## Protein content of human MDA-MB-468 triple-negative breast cancer cells [1-222 of 4010]

MDA-MB-468 cells, a basal-like triple-negative breast cancer line with EGFR gene amplification, were kept in serum-free medium for 24 hours and then lysed directly in LDS sample buffer. They are the untreated reference cells of a study on protein kinase D, a Golgi kinase that regulates secretion.

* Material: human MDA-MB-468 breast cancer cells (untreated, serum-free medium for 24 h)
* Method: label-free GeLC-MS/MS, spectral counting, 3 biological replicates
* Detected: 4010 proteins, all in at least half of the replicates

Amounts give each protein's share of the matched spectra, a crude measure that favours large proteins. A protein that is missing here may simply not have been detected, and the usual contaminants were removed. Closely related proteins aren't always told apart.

| gene | accession | name | amount (%) |
| --- | --- | --- | --- |
| FASN | P49327 | Fatty acid synthase | 0.93 |
| FLNA | P21333 | Filamin-A | 0.84 |
| HSP90AA1/HSP90AA5P | P07900 | Heat shock protein HSP 90-alpha | 0.84 |
| ACTB | P60709 | Actin, cytoplasmic 1 | 0.82 |
| MYH9 | P35579 | Myosin-9 | 0.8 |
| AHNAK | Q09666 | Neuroblast differentiation-associated protein AHNAK | 0.73 |
| ACTN4 | O43707 | Alpha-actinin-4 | 0.58 |
| EEF1A1/EEF1A1P5 | P68104 | Elongation factor 1-alpha 1 | 0.51 |
| TLN1 | Q9Y490 | Talin-1 | 0.48 |
| HSP90AB1 | P08238 | Heat shock protein HSP 90-beta | 0.48 |
| DYNC1H1 | Q14204 | Cytoplasmic dynein 1 heavy chain 1 | 0.47 |
| PLEC | Q15149 | Plectin | 0.46 |
| TUBB4B | P68371 | Tubulin beta-4B chain | 0.46 |
| GAPDH | P04406 | Glyceraldehyde-3-phosphate dehydrogenase | 0.45 |
| KRT8 | P05787 | Keratin, type II cytoskeletal 8 | 0.41 |
| TUBA1B/TUBA4B | P68363 | Tubulin alpha-1B chain | 0.41 |
| ENO1 | P06733 | Alpha-enolase | 0.4 |
| HSPA8 | P11142 | Heat shock cognate 71 kDa protein | 0.39 |
| VCP | P55072 | Transitional endoplasmic reticulum ATPase | 0.39 |
| EEF2 | P13639 | Elongation factor 2 | 0.38 |
| DSP | P15924 | Desmoplakin | 0.38 |
| LMNA | P02545 | Prelamin-A/C | 0.36 |
| PKM/PKLR | P14618 | Pyruvate kinase PKM | 0.36 |
| EGFR/ERBB2 | P00533 | Epidermal growth factor receptor | 0.34 |
| CLTC | Q00610 | Clathrin heavy chain 1 | 0.34 |
| PRKDC | P78527 | DNA-dependent protein kinase catalytic subunit | 0.34 |
| ANXA2/ANXA2P2 | P07355 | Annexin A2 | 0.33 |
| FLNB | O75369 | Filamin-B | 0.32 |
| LRPPRC/PNPLA8 | P42704 | Leucine-rich PPR motif-containing protein, mitochondrial | 0.31 |
| HSPD1 | P10809 | 60 kDa heat shock protein, mitochondrial | 0.28 |
| SPTAN1 | Q13813 | Spectrin alpha chain, non-erythrocytic 1 | 0.27 |
| PPIA/PPIAL4F/PPIAL4C/… | P62937 | Peptidyl-prolyl cis-trans isomerase A | 0.26 |
| HSPA5 | P11021 | Endoplasmic reticulum chaperone BiP | 0.26 |
| HNRNPA2B1 | P22626 | Heterogeneous nuclear ribonucleoproteins A2/B1 | 0.26 |
| HSP90B1 | P14625 | Endoplasmin | 0.25 |
| KRT7 | P08729 | Keratin, type II cytoskeletal 7 | 0.25 |
| EPRS1 | P07814 | Bifunctional glutamate/proline--tRNA ligase | 0.25 |
| ILF3 | Q12906 | Interleukin enhancer-binding factor 3 | 0.24 |
| ALDOA | P04075 | Fructose-bisphosphate aldolase A | 0.24 |
| KRT18 | P05783 | Keratin, type I cytoskeletal 18 | 0.23 |
| ACLY | P53396 | ATP-citrate synthase | 0.23 |
| TRIM28 | Q13263 | Transcription intermediary factor 1-beta | 0.23 |
| GANAB | Q14697 | Neutral alpha-glucosidase AB | 0.22 |
| NCL | P19338 | Nucleolin | 0.22 |
| IQGAP1 | P46940 | Ras GTPase-activating-like protein IQGAP1 | 0.22 |
| DHX9 | Q08211 | ATP-dependent RNA helicase A | 0.22 |
| SPTBN1 | Q01082 | Spectrin beta chain, non-erythrocytic 1 | 0.22 |
| MYOF/ACAT1 | Q9NZM1 | Myoferlin | 0.21 |
| VCL | P18206 | Vinculin | 0.21 |
| ATP1A1/ATP1A3 | P05023 | Sodium/potassium-transporting ATPase subunit alpha-1 | 0.21 |
| PGK1 | P00558 | Phosphoglycerate kinase 1 | 0.21 |
| HNRNPU | Q00839 | Heterogeneous nuclear ribonucleoprotein U | 0.21 |
| UBA1 | P22314 | Ubiquitin-like modifier-activating enzyme 1 | 0.2 |
| HNRNPK | P61978 | Heterogeneous nuclear ribonucleoprotein K | 0.2 |
| HSPA4 | P34932 | Heat shock 70 kDa protein 4 | 0.2 |
| HNRNPM | P52272 | Heterogeneous nuclear ribonucleoprotein M | 0.2 |
| HSPA9 | P38646 | Stress-70 protein, mitochondrial | 0.19 |
| HSPA1A/HSPA1B | P0DMV8 | Heat shock 70 kDa protein 1A | 0.19 |
| DDX17 | Q92841 | Probable ATP-dependent RNA helicase DDX17 | 0.19 |
| CFL1 | P23528 | Cofilin-1 | 0.18 |
| YWHAE | P62258 | 14-3-3 protein epsilon | 0.18 |
| H4C1 | P62805 | Histone H4 | 0.18 |
| ATP5F1B | P06576 | ATP synthase F(1) complex subunit beta, mitochondrial | 0.18 |
| UPF1 | Q92900 | Regulator of nonsense transcripts 1 | 0.17 |
| GDI2 | P50395 | Rab GDP dissociation inhibitor beta | 0.17 |
| ANXA1 | P04083 | Annexin A1 | 0.17 |
| EIF4A1 | P60842 | Eukaryotic initiation factor 4A-I | 0.17 |
| GPI | P06744 | Glucose-6-phosphate isomerase | 0.17 |
| TKT | P29401 | Transketolase | 0.16 |
| NPM1 | P06748 | Nucleophosmin | 0.16 |
| XRCC5 | P13010 | X-ray repair cross-complementing protein 5 | 0.16 |
| VARS1 | P26640 | Valine--tRNA ligase | 0.16 |
| ACTN1 | P12814 | Alpha-actinin-1 | 0.16 |
| NUMA1 | Q14980 | Nuclear mitotic apparatus protein 1 | 0.16 |
| TUBB/TUBB8B | P07437 | Tubulin beta chain | 0.16 |
| SND1 | Q7KZF4 | Staphylococcal nuclease domain-containing protein 1 | 0.16 |
| CANX | P27824 | Calnexin | 0.15 |
| SFPQ | P23246 | Splicing factor, proline- and glutamine-rich | 0.15 |
| SYNCRIP | O60506 | Heterogeneous nuclear ribonucleoprotein Q | 0.15 |
| RPS27A | P62979 | Ubiquitin-ribosomal protein eS31 fusion protein | 0.15 |
| PPA1 | Q15181 | Inorganic pyrophosphatase | 0.15 |
| SLC25A5/SLC25A31 | P05141 | ADP/ATP translocase 2 | 0.15 |
| TPM3 | P06753 | Tropomyosin alpha-3 chain | 0.15 |
| CCT8 | P50990 | T-complex protein 1 subunit theta | 0.14 |
| PHGDH | O43175 | D-3-phosphoglycerate dehydrogenase | 0.14 |
| CCT3 | P49368 | T-complex protein 1 subunit gamma | 0.14 |
| ATP5F1A | P25705 | ATP synthase F(1) complex subunit alpha, mitochondrial | 0.14 |
| MATR3 | P43243 | Matrin-3 | 0.14 |
| DNMT1 | P26358 | DNA (cytosine-5)-methyltransferase 1 | 0.14 |
| PDIA3 | P30101 | Protein disulfide-isomerase A3 | 0.14 |
| MSN | P26038 | Moesin | 0.14 |
| PRDX1 | Q06830 | Peroxiredoxin-1 | 0.14 |
| CAPN1 | P07384 | Calpain-1 catalytic subunit | 0.14 |
| PRPF8 | Q6P2Q9 | Pre-mRNA-processing-splicing factor 8 | 0.14 |
| RPS3 | P23396 | Small ribosomal subunit protein uS3 | 0.14 |
| HYOU1/TEX15 | Q9Y4L1 | Hypoxia up-regulated protein 1 | 0.14 |
| SF3B1 | O75533 | Splicing factor 3B subunit 1 | 0.14 |
| LDHA/LDHAL6A | P00338 | L-lactate dehydrogenase A chain | 0.14 |
| YWHAZ | P63104 | 14-3-3 protein zeta/delta | 0.14 |
| HNRNPUL2 | Q1KMD3 | Heterogeneous nuclear ribonucleoprotein U-like protein 2 | 0.14 |
| IPO5 | O00410 | Importin-5 | 0.14 |
| MARS1 | P56192 | Methionine--tRNA ligase, cytoplasmic | 0.14 |
| PARP1 | P09874 | Poly [ADP-ribose] polymerase 1 | 0.14 |
| DDX21 | Q9NR30 | Nucleolar RNA helicase 2 | 0.13 |
| STIP1 | P31948 | Stress-induced-phosphoprotein 1 | 0.13 |
| SNRNP200 | O75643 | U5 small nuclear ribonucleoprotein 200 kDa helicase | 0.13 |
| HNRNPA1/HNRNPA1L2 | P09651 | Heterogeneous nuclear ribonucleoprotein A1 | 0.13 |
| KPNB1 | Q14974 | Importin subunit beta-1 | 0.13 |
| H2AC14/H2AC12/H2AC18/… | Q99878 | Histone H2A type 1-J | 0.13 |
| CAD | P27708 | Multifunctional protein CAD | 0.13 |
| H2BC21/H2BC3/H2BC17/… | Q16778 | Histone H2B type 2-E | 0.13 |
| EEF1G | P26641 | Elongation factor 1-gamma | 0.13 |
| QARS1 | P47897 | Glutamine--tRNA ligase | 0.13 |
| RACK1 | P63244 | Small ribosomal subunit protein RACK1 | 0.13 |
| PRDX6 | P30041 | Peroxiredoxin-6 | 0.13 |
| P4HB | P07237 | Protein disulfide-isomerase | 0.13 |
| GART | P22102 | Trifunctional purine biosynthetic protein adenosine-3 | 0.13 |
| PDIA4 | P13667 | Protein disulfide-isomerase A4 | 0.13 |
| EIF4G1 | Q04637 | Eukaryotic translation initiation factor 4 gamma 1 | 0.13 |
| TNKS1BP1 | Q9C0C2 | 182 kDa tankyrase-1-binding protein | 0.12 |
| CSE1L | P55060 | Exportin-2 | 0.12 |
| PABPC1 | P11940 | Polyadenylate-binding protein 1 | 0.12 |
| PFN1 | P07737 | Profilin-1 | 0.12 |
| XRCC6 | P12956 | X-ray repair cross-complementing protein 6 | 0.12 |
| GARS1 | P41250 | Glycine--tRNA ligase | 0.12 |
| COPA | P53621 | Coatomer subunit alpha | 0.12 |
| TAGLN2/TAGLN3 | P37802 | Transgelin-2 | 0.12 |
| HSPH1 | Q92598 | Heat shock protein 105 kDa | 0.12 |
| CLIC1 | O00299 | Chloride intracellular channel protein 1 | 0.12 |
| EIF3A | Q14152 | Eukaryotic translation initiation factor 3 subunit A | 0.12 |
| RARS1 | P54136 | Arginine--tRNA ligase, cytoplasmic | 0.12 |
| RPL4 | P36578 | Large ribosomal subunit protein uL4 | 0.12 |
| TCP1 | P17987 | T-complex protein 1 subunit alpha | 0.12 |
| HADHA | P40939 | Trifunctional enzyme subunit alpha, mitochondrial | 0.12 |
| TARS1 | P26639 | Threonine--tRNA ligase 1, cytoplasmic | 0.12 |
| HSPB1 | P04792 | Heat shock protein beta-1 | 0.12 |
| HNRNPL | P14866 | Heterogeneous nuclear ribonucleoprotein L | 0.11 |
| SF3B2 | Q13435 | Splicing factor 3B subunit 2 | 0.11 |
| PSMD2 | Q13200 | 26S proteasome non-ATPase regulatory subunit 2 | 0.11 |
| MDH2 | P40926 | Malate dehydrogenase, mitochondrial | 0.11 |
| TPI1 | P60174 | Triosephosphate isomerase | 0.11 |
| CCT2 | P78371 | T-complex protein 1 subunit beta | 0.11 |
| PDCD6IP | Q8WUM4 | Programmed cell death 6-interacting protein | 0.11 |
| DHX15 | O43143 | ATP-dependent RNA helicase DHX15 | 0.11 |
| RPSA | P08865 | Small ribosomal subunit protein uS2 | 0.11 |
| AARS1 | P49588 | Alanine--tRNA ligase, cytoplasmic | 0.11 |
| EIF3B | P55884 | Eukaryotic translation initiation factor 3 subunit B | 0.11 |
| RPL5 | P46777 | Large ribosomal subunit protein uL18 | 0.11 |
| GCN1 | Q92616 | Stalled ribosome sensor GCN1 | 0.11 |
| CTNND1 | O60716 | Catenin delta-1 | 0.11 |
| DDX1 | Q92499 | ATP-dependent RNA helicase DDX1 | 0.11 |
| HMGB1/HMGB1P1 | P09429 | High mobility group protein B1 | 0.11 |
| HUWE1/CARNS1 | Q7Z6Z7 | E3 ubiquitin-protein ligase HUWE1 | 0.1 |
| FUBP1 | Q96AE4 | Far upstream element-binding protein 1 | 0.1 |
| VDAC1 | P21796 | Non-selective voltage-gated ion channel VDAC1 | 0.1 |
| CAND1/CAND2 | Q86VP6 | Cullin-associated NEDD8-dissociated protein 1 | 0.1 |
| EIF4G2 | P78344 | Eukaryotic translation initiation factor 4 gamma 2 | 0.1 |
| CALR | P27797 | Calreticulin | 0.1 |
| KTN1 | Q86UP2 | Kinectin | 0.1 |
| HNRNPH1 | P31943 | Heterogeneous nuclear ribonucleoprotein H | 0.1 |
| ANXA5 | P08758 | Annexin A5 | 0.1 |
| CCT4 | P50991 | T-complex protein 1 subunit delta | 0.1 |
| PFKP | Q01813 | ATP-dependent 6-phosphofructokinase, platelet type | 0.1 |
| RPS3A | P61247 | Small ribosomal subunit protein eS1 | 0.1 |
| MYO6 | Q9UM54 | Unconventional myosin-VI | 0.1 |
| CAT | P04040 | Catalase | 0.1 |
| IARS1 | P41252 | Isoleucine--tRNA ligase, cytoplasmic | 0.1 |
| SFN | P31947 | 14-3-3 protein sigma | 0.099 |
| RPS4X/RPS4Y1/RPS4Y2 | P62701 | Small ribosomal subunit protein eS4, X isoform | 0.099 |
| G6PD | P11413 | Glucose-6-phosphate 1-dehydrogenase | 0.099 |
| XPO1 | O14980 | Exportin-1 | 0.099 |
| CCT7 | Q99832 | T-complex protein 1 subunit eta | 0.099 |
| LANCL2 | Q9NS86 | LanC-like protein 2 | 0.099 |
| VIM | P08670 | Vimentin | 0.098 |
| SF3B3 | Q15393 | Splicing factor 3B subunit 3 | 0.097 |
| RPL7A | P62424 | Large ribosomal subunit protein eL8 | 0.095 |
| KHSRP | Q92945 | Far upstream element-binding protein 2 | 0.095 |
| EZR | P15311 | Ezrin | 0.095 |
| MYH14 | Q7Z406 | Myosin-14 | 0.095 |
| PSMD1 | Q99460 | 26S proteasome non-ATPase regulatory subunit 1 | 0.095 |
| YARS1 | P54577 | Tyrosine--tRNA ligase, cytoplasmic | 0.095 |
| TFRC/TFR2 | P02786 | Transferrin receptor protein 1 | 0.094 |
| GTF2I/GTF2IRD2/GTF2IRD2B | P78347 | General transcription factor II-I | 0.094 |
| LMNB1 | P20700 | Lamin-B1 | 0.094 |
| MTHFD1 | P11586 | C-1-tetrahydrofolate synthase, cytoplasmic | 0.094 |
| CCT5 | P48643 | T-complex protein 1 subunit epsilon | 0.094 |
| DNM2 | P50570 | Dynamin-2 | 0.093 |
| RPN1 | P04843 | Dolichyl-diphosphooligosaccharide--protein glycosyltransferase subunit 1 | 0.093 |
| STAT3 | P40763 | Signal transducer and activator of transcription 3 | 0.092 |
| RRBP1 | Q9P2E9 | Ribosome-binding protein 1 | 0.092 |
| DDB1 | Q16531 | DNA damage-binding protein 1 | 0.092 |
| RANBP2/RGPD1/RGPD2 | P49792 | E3 SUMO-protein ligase RanBP2 | 0.092 |
| MKI67 | P46013 | Proliferation marker protein Ki-67 | 0.092 |
| DARS1 | P14868 | Aspartate--tRNA ligase, cytoplasmic | 0.092 |
| RAVER1 | Q8IY67 | Ribonucleoprotein PTB-binding 1 | 0.091 |
| HK1 | P19367 | Hexokinase-1 | 0.09 |
| PGD | P52209 | 6-phosphogluconate dehydrogenase, decarboxylating | 0.09 |
| H1-2 | P16403 | Histone H1.2 | 0.09 |
| SRSF1 | Q07955 | Serine/arginine-rich splicing factor 1 | 0.089 |
| WDR1 | O75083 | WD repeat-containing protein 1 | 0.089 |
| RPL7 | P18124 | Large ribosomal subunit protein uL30 | 0.089 |
| ILF2 | Q12905 | Interleukin enhancer-binding factor 2 | 0.089 |
| CTTN | Q14247 | Src substrate cortactin | 0.088 |
| YBX1 | P67809 | Y-box-binding protein 1 | 0.088 |
| RPL3/RPL3L | P39023 | Large ribosomal subunit protein uL3 | 0.088 |
| CAP1 | Q01518 | Adenylyl cyclase-associated protein 1 | 0.087 |
| PRKCSH | P14314 | Glucosidase 2 subunit beta | 0.087 |
| HNRNPR | O43390 | Heterogeneous nuclear ribonucleoprotein R | 0.087 |
| PDIA6 | Q15084 | Protein disulfide-isomerase A6 | 0.086 |
| DDX5 | P17844 | Probable ATP-dependent RNA helicase DDX5 | 0.086 |
| VDAC2 | P45880 | Non-selective voltage-gated ion channel VDAC2 | 0.086 |
| HNRNPC | P07910 | Heterogeneous nuclear ribonucleoproteins C1/C2 | 0.086 |
| TPR | P12270 | Nucleoprotein TPR | 0.086 |
| YWHAQ | P27348 | 14-3-3 protein theta | 0.085 |
| PTBP1 | P26599 | Polypyrimidine tract-binding protein 1 | 0.084 |
| PLS3 | P13797 | Plastin-3 | 0.084 |
| PGAM1/PGAM2/PGAM4 | P18669 | Phosphoglycerate mutase 1 | 0.084 |
| CAPN2 | P17655 | Calpain-2 catalytic subunit | 0.083 |
| HNRNPUL1 | Q9BUJ2 | Heterogeneous nuclear ribonucleoprotein U-like protein 1 | 0.083 |
| SEPTIN9 | Q9UHD8 | Septin-9 | 0.083 |
| STAT1/STAT4 | P42224 | Signal transducer and activator of transcription 1-alpha/beta | 0.083 |
| OAT | P04181 | Ornithine aminotransferase, mitochondrial | 0.082 |

The values are each protein's percentage share of the total signal, not absolute amounts. Besides fatty acid synthase, filamin-A and other cytoskeletal proteins, the list holds the simple-epithelial keratins 7, 8 and 18 and desmoplakin, which mark this line's epithelial nature. The EGF receptor ranks unusually high for a signalling receptor, which fits its amplification in these cells.